TG 18:1_20:3_22:6

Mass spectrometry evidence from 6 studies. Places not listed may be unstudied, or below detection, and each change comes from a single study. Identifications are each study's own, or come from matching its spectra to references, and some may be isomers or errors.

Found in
• liver (Mus musculus) | 3 studies
• U2OS cells (Homo sapiens) | 1 study
• kidney (Mus musculus) | 1 study
• small intestine (Mus musculus) | 1 study
• brain (Mus musculus) | 1 study
• blood plasma (Rattus norvegicus) | 1 study

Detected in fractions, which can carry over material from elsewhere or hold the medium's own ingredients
• heart, mitochondria (Mus musculus) | 1 study

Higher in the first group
• high-fat diet vs low-fat control diet, before meal, in blood plasma of rats fed a high-fat diet vs blood plasma of rats fed a low-fat control diet: 2.1× (n=10)
• high-fat diet vs low-fat control diet, after meal, in blood plasma of rats fed a high-fat diet vs blood plasma of rats fed a low-fat control diet: 1.6× (n=10)
• dimerizer (8 h) vs untreated, in human U2OS osteosarcoma cells expressing Dmr-PERK: 2.3× (n=3)
• dimerizer (24 h) vs untreated, in human U2OS osteosarcoma cells expressing Dmr-PERK: 4.4× (n=3)

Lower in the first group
• after meal vs before meal, control low-fat diet, in blood plasma of rats fed a low-fat control diet: 1.8× (n=10)
• after meal vs before meal, high-fat diet, in blood plasma of rats fed a high-fat diet: 2.4× (n=10)
• Fads2 knockout vs wild type, in liver of 8-10 week old male C57BL/6J mice: 2.7× (n=3)